LPC 20:4;O

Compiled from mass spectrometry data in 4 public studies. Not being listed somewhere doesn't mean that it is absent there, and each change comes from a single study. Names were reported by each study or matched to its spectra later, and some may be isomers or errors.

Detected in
* blood plasma (Mus musculus): 2 studies
* blood plasma (Homo sapiens): 1 study
* heart ventricle (Mus musculus): 1 study

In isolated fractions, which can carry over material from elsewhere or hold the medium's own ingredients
* kidney cortex, mitochondria (Rattus norvegicus): 1 study